PF3D7_0818500, Zinc finger protein, putative, Plasmodium falciparum

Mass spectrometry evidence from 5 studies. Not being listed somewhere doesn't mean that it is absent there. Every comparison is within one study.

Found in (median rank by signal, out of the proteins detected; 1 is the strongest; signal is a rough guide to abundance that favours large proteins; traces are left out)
• stage V gametocytes | #780 of 2300 (1 study)
• asexual blood stage (Plasmodium falciparum with Homo sapiens) | #1300 of 5900 (1 study)
• cultured cells (Plasmodium falciparum with Homo sapiens) | #1400 of 2600 (1 study)
• cultured cells | #1800 of 3800 (2 studies, 1300 to 2200)

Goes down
• Plasmodium falciparum parasites in cultured human red blood cells, whole cell lysate; GID2 knockout vs wild type: quantified only in wild type (n=5)